== Amuc_0576 Peptidase M16 domain protein, Akkermansia muciniphila ==

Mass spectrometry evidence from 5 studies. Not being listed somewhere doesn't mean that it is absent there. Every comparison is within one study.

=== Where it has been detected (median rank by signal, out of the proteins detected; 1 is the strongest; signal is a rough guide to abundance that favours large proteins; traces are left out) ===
* cultured cells — #110 of 710 (3 studies, 24 to 180)
* feces (Mus musculus with Bacteroides caecimuris with Akkermansia muciniphila) — #680 of 3900 (1 study)

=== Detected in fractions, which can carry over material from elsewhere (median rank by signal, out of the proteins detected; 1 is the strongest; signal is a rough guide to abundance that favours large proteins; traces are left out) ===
* cultured cells, EV-free supernatant — #55 of 1000 (1 study)
* cultured cells, extracellular vesicles — #340 of 1200 (1 study)

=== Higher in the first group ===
* feces of gnotobiotic mice colonized with Bacteroides caecimuris | added Akkermansia muciniphila vs Bacteroides caecimuris alone, in control mice | quantified only in wild type, +Akkermansia (n=6)

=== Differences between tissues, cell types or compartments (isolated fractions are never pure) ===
* secreted fractions of Akkermansia muciniphila culture medium | extracellular vesicles vs EV-free supernatant | 11-fold lower (n=3)